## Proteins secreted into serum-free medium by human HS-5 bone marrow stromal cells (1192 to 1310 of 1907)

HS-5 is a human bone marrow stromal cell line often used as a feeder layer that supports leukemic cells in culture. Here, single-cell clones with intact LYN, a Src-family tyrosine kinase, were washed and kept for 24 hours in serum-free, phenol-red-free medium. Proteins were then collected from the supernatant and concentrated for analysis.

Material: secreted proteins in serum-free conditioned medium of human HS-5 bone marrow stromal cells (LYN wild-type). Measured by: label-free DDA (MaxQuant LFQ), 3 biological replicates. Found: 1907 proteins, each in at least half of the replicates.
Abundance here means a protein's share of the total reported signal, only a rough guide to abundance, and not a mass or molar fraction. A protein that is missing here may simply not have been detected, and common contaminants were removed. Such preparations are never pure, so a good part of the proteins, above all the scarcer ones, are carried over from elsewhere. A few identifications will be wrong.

{"rank": 1192, "gene_name": "FAP", "accession": "Q12884", "protein": "Prolyl endopeptidase FAP", "share (ppm)": 47, "known_location": "cell surface and cell membrane"}
{"rank": 1193, "gene_name": "HEBP1", "accession": "Q9NRV9", "protein": "Heme-binding protein 1", "share (ppm)": 47, "known_location": "cytoplasm"}
{"rank": 1194, "gene_name": "WDR82", "accession": "Q6UXN9", "protein": "WD repeat-containing protein 82", "share (ppm)": 47, "known_location": "nucleus and chromosome"}
{"rank": 1195, "gene_name": "MELTF", "accession": "P08582", "protein": "Melanotransferrin", "share (ppm)": 47, "known_location": "cell membrane"}
{"rank": 1196, "gene_name": "DIAPH1", "accession": "O60610", "protein": "Protein diaphanous homolog 1", "share (ppm)": 47, "known_location": "cell membrane and cell projection"}
{"rank": 1197, "gene_name": "MGAT2", "accession": "Q10469", "protein": "Alpha-1,6-mannosyl-glycoprotein 2-beta-N-acetylglucosaminyltransferase", "share (ppm)": 46, "known_location": "Golgi"}
{"rank": 1198, "gene_name": "HNRNPUL2", "accession": "Q1KMD3", "protein": "Heterogeneous nuclear ribonucleoprotein U-like protein 2", "share (ppm)": 46, "known_location": "nucleus"}
{"rank": 1199, "gene_name": "AHNAK2", "accession": "Q8IVF2", "protein": "Protein AHNAK2", "share (ppm)": 46, "known_location": "nucleus"}
{"rank": 1200, "gene_name": "RAB1A/RAB1B", "accession": "P62820", "protein": "Ras-related protein Rab-1A", "share (ppm)": 46, "known_location": "Golgi and endoplasmic reticulum"}
{"rank": 1201, "gene_name": "COX17", "accession": "Q14061", "protein": "Cytochrome c oxidase copper chaperone", "share (ppm)": 46, "known_location": "mitochondrion and cytoplasm"}
{"rank": 1202, "gene_name": "LYPLA2", "accession": "O95372", "protein": "Acyl-protein thioesterase 2", "share (ppm)": 46, "known_location": "cytoplasm"}
{"rank": 1203, "gene_name": "PLCG1", "accession": "P19174", "protein": "1-phosphatidylinositol 4,5-bisphosphate phosphodiesterase gamma-1", "share (ppm)": 46, "known_location": "cell projection and lamellipodium"}
{"rank": 1204, "gene_name": "CHST14", "accession": "Q8NCH0", "protein": "Carbohydrate sulfotransferase 14", "share (ppm)": 46, "known_location": "Golgi"}
{"rank": 1205, "gene_name": "AMPD2", "accession": "Q01433", "protein": "AMP deaminase 2", "share (ppm)": 46, "known_location": ""}
{"rank": 1206, "gene_name": "THUMPD1", "accession": "Q9NXG2", "protein": "THUMP domain-containing protein 1", "share (ppm)": 46, "known_location": ""}
{"rank": 1207, "gene_name": "CDC42", "accession": "P60953", "protein": "Cell division control protein 42 homolog", "share (ppm)": 46, "known_location": "cell membrane and cytoplasm"}
{"rank": 1208, "gene_name": "B4GALT4", "accession": "O60513", "protein": "Beta-1,4-galactosyltransferase 4", "share (ppm)": 46, "known_location": "Golgi and secreted"}
{"rank": 1209, "gene_name": "SFRP1", "accession": "Q8N474", "protein": "Secreted frizzled-related protein 1", "share (ppm)": 46, "known_location": "secreted"}
{"rank": 1210, "gene_name": "CSTF2", "accession": "P33240", "protein": "Cleavage stimulation factor subunit 2", "share (ppm)": 46, "known_location": "nucleus"}
{"rank": 1211, "gene_name": "STK24", "accession": "Q9Y6E0", "protein": "Serine/threonine-protein kinase 24", "share (ppm)": 45, "known_location": "cytoplasm and nucleus"}
{"rank": 1212, "gene_name": "ARIH1", "accession": "Q9Y4X5", "protein": "E3 ubiquitin-protein ligase ARIH1", "share (ppm)": 45, "known_location": "cytoplasm and nucleus"}
{"rank": 1213, "gene_name": "DLD", "accession": "P09622", "protein": "Dihydrolipoyl dehydrogenase, mitochondrial", "share (ppm)": 45, "known_location": "mitochondrion and nucleus"}
{"rank": 1214, "gene_name": "AIP", "accession": "O00170", "protein": "AH receptor-interacting protein", "share (ppm)": 45, "known_location": "cytoplasm"}
{"rank": 1215, "gene_name": "SF1", "accession": "Q15637", "protein": "Splicing factor 1", "share (ppm)": 45, "known_location": "nucleus"}
{"rank": 1216, "gene_name": "EPB41L2", "accession": "O43491", "protein": "Band 4.1-like protein 2", "share (ppm)": 45, "known_location": "cytoplasm and cytoskeleton"}
{"rank": 1217, "gene_name": "GTF2F2", "accession": "P13984", "protein": "General transcription factor IIF subunit 2", "share (ppm)": 45, "known_location": "nucleus"}
{"rank": 1218, "gene_name": "SNX3", "accession": "O60493", "protein": "Sorting nexin-3", "share (ppm)": 45, "known_location": "early endosome and cytoplasmic vesicle"}
{"rank": 1219, "gene_name": "ASNS", "accession": "P08243", "protein": "Asparagine synthetase [glutamine-hydrolyzing]", "share (ppm)": 45, "known_location": ""}
{"rank": 1220, "gene_name": "MCM4", "accession": "P33991", "protein": "DNA replication licensing factor MCM4", "share (ppm)": 45, "known_location": "nucleus and chromosome"}
{"rank": 1221, "gene_name": "RPL21", "accession": "P46778", "protein": "Large ribosomal subunit protein eL21", "share (ppm)": 45, "known_location": "cytoplasm and cytosol"}
{"rank": 1222, "gene_name": "NAA50", "accession": "Q9GZZ1", "protein": "N-alpha-acetyltransferase 50", "share (ppm)": 45, "known_location": "cytoplasm and nucleus"}
{"rank": 1223, "gene_name": "HYPK", "accession": "Q9NX55", "protein": "Huntingtin-interacting protein K", "share (ppm)": 45, "known_location": "nucleus and cytoplasm"}
{"rank": 1224, "gene_name": "SNX12", "accession": "Q9UMY4", "protein": "Sorting nexin-12", "share (ppm)": 45, "known_location": "membrane"}
{"rank": 1225, "gene_name": "DEK", "accession": "P35659", "protein": "Protein DEK", "share (ppm)": 44, "known_location": "nucleus"}
{"rank": 1226, "gene_name": "KIF5B", "accession": "P33176", "protein": "Kinesin-1 heavy chain", "share (ppm)": 44, "known_location": "cytoplasm and cytoskeleton"}
{"rank": 1227, "gene_name": "CYRIB", "accession": "Q9NUQ9", "protein": "CYFIP-related Rac1 interactor B", "share (ppm)": 44, "known_location": "membrane and mitochondrion"}
{"rank": 1228, "gene_name": "SPESP1", "accession": "Q6UW49", "protein": "Sperm equatorial segment protein 1", "share (ppm)": 44, "known_location": "cytoplasmic vesicle and secretory vesicle"}
{"rank": 1229, "gene_name": "ABRACL", "accession": "Q9P1F3", "protein": "Costars family protein ABRACL", "share (ppm)": 44, "known_location": ""}
{"rank": 1230, "gene_name": "WDR77", "accession": "Q9BQA1", "protein": "Methylosome protein WDR77", "share (ppm)": 44, "known_location": "nucleus and cytoplasm"}
{"rank": 1231, "gene_name": "GLG1", "accession": "Q92896", "protein": "Golgi apparatus protein 1", "share (ppm)": 44, "known_location": "Golgi and cytoplasm"}
{"rank": 1232, "gene_name": "HPCAL1/HPCA", "accession": "P37235", "protein": "Hippocalcin-like protein 1", "share (ppm)": 44, "known_location": "membrane"}
{"rank": 1233, "gene_name": "LRRC59", "accession": "Q96AG4", "protein": "Leucine-rich repeat-containing protein 59", "share (ppm)": 44, "known_location": "microsome membrane and endoplasmic reticulum"}
{"rank": 1234, "gene_name": "NNMT", "accession": "P40261", "protein": "Nicotinamide N-methyltransferase", "share (ppm)": 44, "known_location": "cytoplasm"}
{"rank": 1235, "gene_name": "CARHSP1", "accession": "Q9Y2V2", "protein": "Calcium-regulated heat-stable protein 1", "share (ppm)": 44, "known_location": "cytoplasm and p-body"}
{"rank": 1236, "gene_name": "SRP14", "accession": "P37108", "protein": "Signal recognition particle 14 kDa protein", "share (ppm)": 43, "known_location": "cytoplasm"}
{"rank": 1237, "gene_name": "CBR3", "accession": "O75828", "protein": "Carbonyl reductase [NADPH] 3", "share (ppm)": 43, "known_location": "cytoplasm"}
{"rank": 1238, "gene_name": "SCFD1", "accession": "Q8WVM8", "protein": "Sec1 family domain-containing protein 1", "share (ppm)": 43, "known_location": "cytoplasm and endoplasmic reticulum"}
{"rank": 1239, "gene_name": "LUM", "accession": "P51884", "protein": "Lumican", "share (ppm)": 43, "known_location": "secreted and extracellular space"}
{"rank": 1240, "gene_name": "CTNNA1", "accession": "P35221", "protein": "Catenin alpha-1", "share (ppm)": 43, "known_location": "cytoplasm and cytoskeleton"}
{"rank": 1241, "gene_name": "THBS4", "accession": "P35443", "protein": "Thrombospondin-4", "share (ppm)": 43, "known_location": "endoplasmic reticulum and sarcoplasmic reticulum"}
{"rank": 1242, "gene_name": "BTF3", "accession": "P20290", "protein": "Transcription factor BTF3", "share (ppm)": 43, "known_location": "cytoplasm and nucleus"}
{"rank": 1243, "gene_name": "PAPOLA", "accession": "P51003", "protein": "Poly(A) polymerase alpha", "share (ppm)": 43, "known_location": "cytoplasm and nucleus"}
{"rank": 1244, "gene_name": "GSR", "accession": "P00390", "protein": "Glutathione reductase, mitochondrial", "share (ppm)": 43, "known_location": "mitochondrion and cytoplasm"}
{"rank": 1245, "gene_name": "FKBP2", "accession": "P26885", "protein": "Peptidyl-prolyl cis-trans isomerase FKBP2", "share (ppm)": 43, "known_location": "endoplasmic reticulum"}
{"rank": 1246, "gene_name": "FUS", "accession": "P35637", "protein": "RNA-binding protein FUS", "share (ppm)": 43, "known_location": "nucleus"}
{"rank": 1247, "gene_name": "YBX3", "accession": "P16989", "protein": "Y-box-binding protein 3", "share (ppm)": 42, "known_location": "cytoplasm and nucleus"}
{"rank": 1248, "gene_name": "MRPL12", "accession": "P52815", "protein": "Large ribosomal subunit protein bL12m", "share (ppm)": 42, "known_location": "mitochondrion"}
{"rank": 1249, "gene_name": "NIF3L1", "accession": "Q9GZT8", "protein": "NIF3-like protein 1", "share (ppm)": 42, "known_location": "cytoplasm and nucleus"}
{"rank": 1250, "gene_name": "CTBS", "accession": "Q01459", "protein": "Di-N-acetylchitobiase", "share (ppm)": 42, "known_location": "lysosome"}
{"rank": 1251, "gene_name": "ARHGAP18", "accession": "Q8N392", "protein": "Rho GTPase-activating protein 18", "share (ppm)": 42, "known_location": "cytoplasm"}
{"rank": 1252, "gene_name": "LOXL3", "accession": "P58215", "protein": "Lysyl oxidase homolog 3", "share (ppm)": 42, "known_location": "secreted and extracellular space"}
{"rank": 1253, "gene_name": "ATP6V1A", "accession": "P38606", "protein": "V-type proton ATPase catalytic subunit A", "share (ppm)": 42, "known_location": "cytoplasm and cytosol"}
{"rank": 1254, "gene_name": "NUDCD1", "accession": "Q96RS6", "protein": "NudC domain-containing protein 1", "share (ppm)": 42, "known_location": "cytoplasm and nucleus"}
{"rank": 1255, "gene_name": "B3GNT2", "accession": "Q9NY97", "protein": "N-acetyllactosaminide beta-1,3-N-acetylglucosaminyltransferase 2", "share (ppm)": 42, "known_location": "Golgi"}
{"rank": 1256, "gene_name": "HEBP2", "accession": "Q9Y5Z4", "protein": "Heme-binding protein 2", "share (ppm)": 42, "known_location": "cytoplasm and mitochondrion"}
{"rank": 1257, "gene_name": "GALNT6", "accession": "Q8NCL4", "protein": "Polypeptide N-acetylgalactosaminyltransferase 6", "share (ppm)": 42, "known_location": "Golgi"}
{"rank": 1258, "gene_name": "PRRC2A", "accession": "P48634", "protein": "Protein PRRC2A", "share (ppm)": 42, "known_location": "cytoplasm and nucleus"}
{"rank": 1259, "gene_name": "DDX42", "accession": "Q86XP3", "protein": "ATP-dependent RNA helicase DDX42", "share (ppm)": 42, "known_location": "cytoplasm and nucleus"}
{"rank": 1260, "gene_name": "MCMBP", "accession": "Q9BTE3", "protein": "Mini-chromosome maintenance complex-binding protein", "share (ppm)": 42, "known_location": "nucleus"}
{"rank": 1261, "gene_name": "RPL10", "accession": "P27635", "protein": "Large ribosomal subunit protein uL16", "share (ppm)": 41, "known_location": "cytoplasm"}
{"rank": 1262, "gene_name": "NIBAN1", "accession": "Q9BZQ8", "protein": "Protein Niban 1", "share (ppm)": 41, "known_location": "cytoplasm and membrane"}
{"rank": 1263, "gene_name": "NDUFAB1", "accession": "O14561", "protein": "Acyl carrier protein, mitochondrial", "share (ppm)": 41, "known_location": "mitochondrion"}
{"rank": 1264, "gene_name": "NTN4", "accession": "Q9HB63", "protein": "Netrin-4", "share (ppm)": 41, "known_location": "secreted and extracellular space"}
{"rank": 1265, "gene_name": "DKC1", "accession": "O60832", "protein": "H/ACA ribonucleoprotein complex subunit DKC1", "share (ppm)": 41, "known_location": "nucleus and nucleolus"}
{"rank": 1266, "gene_name": "AP1M1", "accession": "Q9BXS5", "protein": "AP-1 complex subunit mu-1", "share (ppm)": 41, "known_location": "Golgi and cytoplasmic vesicle"}
{"rank": 1267, "gene_name": "PPP1CB", "accession": "P62140", "protein": "Serine/threonine-protein phosphatase PP1-beta catalytic subunit", "share (ppm)": 41, "known_location": "cytoplasm and nucleus"}
{"rank": 1268, "gene_name": "RPS16", "accession": "P62249", "protein": "Small ribosomal subunit protein uS9", "share (ppm)": 41, "known_location": "cytoplasm and nucleus"}
{"rank": 1269, "gene_name": "CLIP1", "accession": "P30622", "protein": "CAP-Gly domain-containing linker protein 1", "share (ppm)": 41, "known_location": "cytoplasm and cytoskeleton"}
{"rank": 1270, "gene_name": "FHL2", "accession": "Q14192", "protein": "Four and a half LIM domains protein 2", "share (ppm)": 41, "known_location": "cytoplasm and nucleus"}
{"rank": 1271, "gene_name": "CDK4", "accession": "P11802", "protein": "Cyclin-dependent kinase 4", "share (ppm)": 41, "known_location": "cytoplasm and nucleus"}
{"rank": 1272, "gene_name": "AKR7A2", "accession": "O43488", "protein": "Aflatoxin B1 aldehyde reductase member 2", "share (ppm)": 40, "known_location": "mitochondrion and Golgi"}
{"rank": 1273, "gene_name": "CBFB", "accession": "Q13951", "protein": "Core-binding factor subunit beta", "share (ppm)": 40, "known_location": "nucleus"}
{"rank": 1274, "gene_name": "GRHPR", "accession": "Q9UBQ7", "protein": "Glyoxylate reductase/hydroxypyruvate reductase", "share (ppm)": 40, "known_location": ""}
{"rank": 1275, "gene_name": "ECI1", "accession": "P42126", "protein": "Enoyl-CoA delta isomerase 1, mitochondrial", "share (ppm)": 40, "known_location": "mitochondrion"}
{"rank": 1276, "gene_name": "COPZ1", "accession": "P61923", "protein": "Coatomer subunit zeta-1", "share (ppm)": 40, "known_location": "cytoplasm and Golgi"}
{"rank": 1277, "gene_name": "AASDHPPT", "accession": "Q9NRN7", "protein": "L-aminoadipate-semialdehyde dehydrogenase-phosphopantetheinyl transferase", "share (ppm)": 40, "known_location": "cytoplasm and cytosol"}
{"rank": 1278, "gene_name": "MCTS1", "accession": "Q9ULC4", "protein": "Malignant T-cell-amplified sequence 1", "share (ppm)": 39, "known_location": "cytoplasm"}
{"rank": 1279, "gene_name": "POFUT1", "accession": "Q9H488", "protein": "GDP-fucose protein O-fucosyltransferase 1", "share (ppm)": 39, "known_location": "endoplasmic reticulum"}
{"rank": 1280, "gene_name": "TIMM9", "accession": "Q9Y5J7", "protein": "Mitochondrial import inner membrane translocase subunit Tim9", "share (ppm)": 39, "known_location": "mitochondrion"}
{"rank": 1281, "gene_name": "NT5C2", "accession": "P49902", "protein": "Cytosolic purine 5'-nucleotidase", "share (ppm)": 39, "known_location": "cytoplasm and cytosol"}
{"rank": 1282, "gene_name": "RPL26/RPL26L1", "accession": "P61254", "protein": "Large ribosomal subunit protein uL24", "share (ppm)": 39, "known_location": "cytoplasm"}
{"rank": 1283, "gene_name": "GABARAP", "accession": "O95166", "protein": "Gamma-aminobutyric acid receptor-associated protein", "share (ppm)": 39, "known_location": "cytoplasmic vesicle and autophagosome membrane"}
{"rank": 1284, "gene_name": "LSM2", "accession": "Q9Y333", "protein": "U6 snRNA-associated Sm-like protein LSm2", "share (ppm)": 39, "known_location": "nucleus"}
{"rank": 1285, "gene_name": "PRPF8", "accession": "Q6P2Q9", "protein": "Pre-mRNA-processing-splicing factor 8", "share (ppm)": 39, "known_location": "nucleus"}
{"rank": 1286, "gene_name": "CSNK2A1/CSNK2A3", "accession": "P68400", "protein": "Casein kinase II subunit alpha", "share (ppm)": 39, "known_location": "nucleus"}
{"rank": 1287, "gene_name": "MAP7D1", "accession": "Q3KQU3", "protein": "MAP7 domain-containing protein 1", "share (ppm)": 39, "known_location": "cytoplasm and cytoskeleton"}
{"rank": 1288, "gene_name": "GYG1", "accession": "P46976", "protein": "Glycogenin-1", "share (ppm)": 39, "known_location": "cytoplasm and nucleus"}
{"rank": 1289, "gene_name": "TUFM", "accession": "P49411", "protein": "Elongation factor Tu, mitochondrial", "share (ppm)": 38, "known_location": "mitochondrion"}
{"rank": 1290, "gene_name": "NUP50", "accession": "Q9UKX7", "protein": "Nuclear pore complex protein Nup50", "share (ppm)": 38, "known_location": "nucleus and nuclear pore complex"}
{"rank": 1291, "gene_name": "ABCE1", "accession": "P61221", "protein": "ATP-binding cassette sub-family E member 1", "share (ppm)": 38, "known_location": "cytoplasm and mitochondrion"}
{"rank": 1292, "gene_name": "PICALM", "accession": "Q13492", "protein": "Phosphatidylinositol-binding clathrin assembly protein", "share (ppm)": 38, "known_location": "cell membrane and membrane"}
{"rank": 1293, "gene_name": "GNPDA2", "accession": "Q8TDQ7", "protein": "Glucosamine-6-phosphate deaminase 2", "share (ppm)": 38, "known_location": "cytoplasm"}
{"rank": 1294, "gene_name": "DCUN1D1", "accession": "Q96GG9", "protein": "DCN1-like protein 1", "share (ppm)": 38, "known_location": "nucleus and cytoplasm"}
{"rank": 1295, "gene_name": "RALA", "accession": "P11233", "protein": "Ras-related protein Ral-A", "share (ppm)": 38, "known_location": "cell membrane and cleavage furrow"}
{"rank": 1296, "gene_name": "AP3D1", "accession": "O14617", "protein": "AP-3 complex subunit delta-1", "share (ppm)": 38, "known_location": "cytoplasm and Golgi"}
{"rank": 1297, "gene_name": "UBXN7", "accession": "O94888", "protein": "UBX domain-containing protein 7", "share (ppm)": 38, "known_location": "nucleus"}
{"rank": 1298, "gene_name": "THY1", "accession": "P04216", "protein": "Thy-1 membrane glycoprotein", "share (ppm)": 38, "known_location": "cell membrane"}
{"rank": 1299, "gene_name": "FAHD1", "accession": "Q6P587", "protein": "Oxaloacetate tautomerase FAHD1, mitochondrial", "share (ppm)": 38, "known_location": "mitochondrion and cytoplasm"}
{"rank": 1300, "gene_name": "PLA2G15", "accession": "Q8NCC3", "protein": "Lysosomal phospholipase A and acyltransferase", "share (ppm)": 37, "known_location": "lysosome and secreted"}
{"rank": 1301, "gene_name": "SH3KBP1", "accession": "Q96B97", "protein": "SH3 domain-containing kinase-binding protein 1", "share (ppm)": 37, "known_location": "cytoplasm and cytoskeleton"}
{"rank": 1302, "gene_name": "AP1G1", "accession": "O43747", "protein": "AP-1 complex subunit gamma-1", "share (ppm)": 37, "known_location": "Golgi and cytoplasmic vesicle"}
{"rank": 1303, "gene_name": "KPNA6/KPNA5", "accession": "O60684", "protein": "Importin subunit alpha-7", "share (ppm)": 37, "known_location": ""}
{"rank": 1304, "gene_name": "ATXN10", "accession": "Q9UBB4", "protein": "Ataxin-10", "share (ppm)": 37, "known_location": "cytoplasm and perinuclear region"}
{"rank": 1305, "gene_name": "DCK", "accession": "P27707", "protein": "Deoxycytidine kinase", "share (ppm)": 37, "known_location": "nucleus"}
{"rank": 1306, "gene_name": "FAU", "accession": "P62861", "protein": "Ubiquitin-like FUBI-ribosomal protein eS30 fusion protein", "share (ppm)": 37, "known_location": "cytoplasm and nucleus"}
{"rank": 1307, "gene_name": "HDLBP", "accession": "Q00341", "protein": "Vigilin", "share (ppm)": 37, "known_location": "cytoplasm and nucleus"}
{"rank": 1308, "gene_name": "ACBD3", "accession": "Q9H3P7", "protein": "Golgi resident protein GCP60", "share (ppm)": 37, "known_location": "Golgi and mitochondrion"}
{"rank": 1309, "gene_name": "SEC23B", "accession": "Q15437", "protein": "Protein transport protein Sec23B", "share (ppm)": 37, "known_location": "cytoplasmic vesicle and copii-coated vesicle membrane"}
{"rank": 1310, "gene_name": "YKT6", "accession": "O15498", "protein": "Synaptobrevin homolog YKT6", "share (ppm)": 37, "known_location": "cytoplasm and cytosol"}